== Dynein light intermediate chain (Dlic), Drosophila melanogaster [Q9VZ20] ==

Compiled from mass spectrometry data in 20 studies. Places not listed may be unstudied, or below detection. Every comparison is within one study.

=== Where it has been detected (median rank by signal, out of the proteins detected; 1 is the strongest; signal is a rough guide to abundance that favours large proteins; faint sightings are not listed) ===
- prepupa  no. 1000 of 6900 (1 study)
- S2R+ cells  no. 1200 of 4200 (1 study)
- embryo  no. 770 of 1600 (1 study)
- larva  no. 1400 of 5100 (2 studies, 1100 to 1800)
- head  no. 1600 of 5300 (3 studies, 1300 to 1600)
- testis  no. 1700 of 5700 (1 study)
- whole body  no. 1400 of 3100 (3 studies, 1200 to 2100)
- midgut  no. 1400 of 2400 (1 study)
- flight muscle  no. 1500 of 2200 (1 study)

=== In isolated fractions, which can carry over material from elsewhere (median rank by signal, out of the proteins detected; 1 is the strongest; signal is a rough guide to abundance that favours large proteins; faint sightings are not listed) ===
- S2 cells, lipid droplets  no. 620 of 4100 (1 study)
- L2-4 cells, soluble nuclear extract  no. 630 of 3800 (1 study)
- embryo, nucleus  no. 900 of 3600 (1 study)
- Kc167 cells, nucleus  no. 990 of 3600 (1 study)
- L2-4 cells, chromatin  no. 1000 of 3400 (1 study)

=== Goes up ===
- P. entomophila infection (16 h) vs uninfected, in dissected guts of adult female Drosophila melanogaster: 2.2-fold (n=5)
- salm knockdown vs wild type, in indirect flight muscles of adult Drosophila melanogaster: 2.2-fold (n=2)

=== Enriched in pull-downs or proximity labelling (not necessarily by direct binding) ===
- GFP-Muskelin pull-down vs non-transgenic control pull-down, in anti-GFP pull-downs from 0-2 hour old Drosophila melanogaster embryos: quantified only in GFP-Muskelin (n=2)
- cytosolic V5-TurboID vs lacZ without TurboID, in NeutrAvidin pull-downs of biotinylated proteins from fat body of Drosophila melanogaster larvae 0 h after wing imaginal disc ablation: 4.4-fold (n=3)

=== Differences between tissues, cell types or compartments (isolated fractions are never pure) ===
- jump muscle vs flight muscle, in Drosophila melanogaster: 1.4-fold higher (n=2)